Title: LOC100785544 Uncharacterized protein in Glycine max

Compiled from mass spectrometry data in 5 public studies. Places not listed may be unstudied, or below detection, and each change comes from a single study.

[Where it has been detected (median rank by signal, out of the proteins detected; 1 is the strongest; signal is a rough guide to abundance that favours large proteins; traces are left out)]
* alternative protein food  rank 820 of 4300 (1 study)
* seed  rank 1100 of 3500 (1 study)
* leaf  rank 1300 of 4500 (2 studies, 580 to 1900)
* root  rank 1500 of 5500 (1 study)